== SMIM19 (Small integral membrane protein 19), Homo sapiens ==

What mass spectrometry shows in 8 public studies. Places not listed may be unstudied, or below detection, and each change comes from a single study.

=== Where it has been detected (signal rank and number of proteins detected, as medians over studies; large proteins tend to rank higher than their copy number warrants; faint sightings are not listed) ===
2-cell embryo  no. 2500 of 6100 (1 study)
CD4+ T cells  no. 4300 of 7700 (1 study)

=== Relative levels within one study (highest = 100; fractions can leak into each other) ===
BT-549 cells 100, HCC1187 cells 82, HCC1569 cells 75, HCC1937 cells 68, down to HCC70 cells 29

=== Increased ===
primary B cells isolated from human peripheral blood and cultured; EBV infection (4 days) vs uninfected: 2.2× (n=3)
primary B cells isolated from human peripheral blood and cultured; EBV infection (7 days) vs uninfected: 2.1× (n=3)
primary B cells isolated from human peripheral blood and cultured; EBV infection (14 days) vs uninfected: 2.5× (n=3)
primary B cells isolated from human peripheral blood and cultured; EBV infection (28 days) vs uninfected: 3× (n=3)
H9 human embryonic stem cells differentiating into induced neurons by NGN2 induction; day 1 vs day 0 of neuronal differentiation: 1.4× (n=2)
H9 human embryonic stem cells differentiating into induced neurons by NGN2 induction; day 2 vs day 0 of neuronal differentiation: 1.7× (n=2)
human NCI-H1944 lung adenocarcinoma cells; IFN-γ (48 h) vs no IFN-γ, both with negative control siRNA: 1.4× (n=3)
human NCI-H1944 lung adenocarcinoma cells; IFN-γ (48 h) vs no IFN-γ, both with PTP4A1 siRNA: 1.3× (n=3)
human SW620 colorectal adenocarcinoma cells; Pladienolide B (1.5 nM, 48 h) vs untreated: 1.4× (n=3)

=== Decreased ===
H9 human embryonic stem cells differentiating into induced neurons by NGN2 induction; day 12 vs day 0 of neuronal differentiation: 1.4× (n=2)
PMA-differentiated human THP-1 macrophages; MVA infection (12 h) vs mock-infected (12 h): 1.5× (n=2)
PMA-differentiated human THP-1 macrophages; MVA infection with cytosine arabinoside (12 h) vs mock-infected (12 h): 1.5× (n=2)